Heart lipids in swim-trained versus sedentary FVB/N mice

Adult male FVB/N mice swam twice daily for 4 weeks, building up to 90-minute sessions. This is a model of physiological, exercise-induced cardiac hypertrophy. Their ventricles were compared with those of sedentary mice using targeted lipidomics. Hearts were collected 3 h after the final swim, so acute effects of the last session may be included.

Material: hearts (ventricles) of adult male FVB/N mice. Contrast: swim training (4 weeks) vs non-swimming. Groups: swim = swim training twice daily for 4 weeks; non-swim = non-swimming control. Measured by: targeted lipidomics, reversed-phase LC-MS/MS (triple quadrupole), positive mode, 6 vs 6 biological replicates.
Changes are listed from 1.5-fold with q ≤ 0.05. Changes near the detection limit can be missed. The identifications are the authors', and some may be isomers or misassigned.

Of 499 compounds tested, 8 were higher and 10 lower in “swim” than in “non-swim”.

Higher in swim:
name	fold
LPC O-22:1	2.4x
PI 18:0/20:2	2x
PE P-20:0/18:2	1.9x
PE 18:1_18:2	1.6x
PI 34:0	1.6x
PE 16:1_18:2	1.6x
PE 18:0_18:2	1.6x
PC O-36:0	1.5x

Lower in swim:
compound	fold
CE 20:4	2x
PC P-18:1/22:6	1.7x
PC O-16:0/22:6	1.6x
SM 18:2;O2/22:0	1.6x
PE O-18:1/22:6	1.6x
TG 18:1_18:1_22:6	1.6x
PC O-38:5	1.6x
CE 22:6	1.6x
PC O-18:0/22:6	1.6x
TG 18:1_18:2_18:2	1.5x

Many of the lower species carry docosahexaenoic acid (22:6), including several ether phosphatidylcholines, an ether phosphatidylethanolamine, CE 22:6 and TG 18:1_18:1_22:6. Several linoleate-containing (18:2) PE species are higher in trained hearts.